Title: Type I fibre protein changes after resistance training in human vastus lateralis

Pools of six pure slow-twitch (Type I) fibres were dissected from vastus lateralis biopsies of young men before and after 4 weeks of whole-body resistance training, three sessions a week. Proteins were measured by label-free DIA proteomics and compared within the same participants.

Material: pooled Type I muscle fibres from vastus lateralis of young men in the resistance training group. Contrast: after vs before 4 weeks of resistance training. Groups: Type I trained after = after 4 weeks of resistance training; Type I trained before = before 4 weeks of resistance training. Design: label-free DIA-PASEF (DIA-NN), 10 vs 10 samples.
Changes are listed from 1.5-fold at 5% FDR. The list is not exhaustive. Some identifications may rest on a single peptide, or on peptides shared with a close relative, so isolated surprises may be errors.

Of 2167 proteins tested, 3 were higher and none lower in “Type I trained after” than in “Type I trained before”.

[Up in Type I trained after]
• Serpin H1 (SERPINH1) — 2×, 10/10 agree
• Musculoskeletal embryonic nuclear protein 1 (MUSTN1) — 2×, 10/10 agree
• Ankyrin repeat domain-containing protein 2 (ANKRD2) — 1.7×, 10/10 agree

All three increased proteins are linked to muscle remodelling: SERPINH1 is a collagen chaperone, and MUSTN1 and ANKRD2 are small muscle proteins induced by mechanical load and involved in myogenic growth.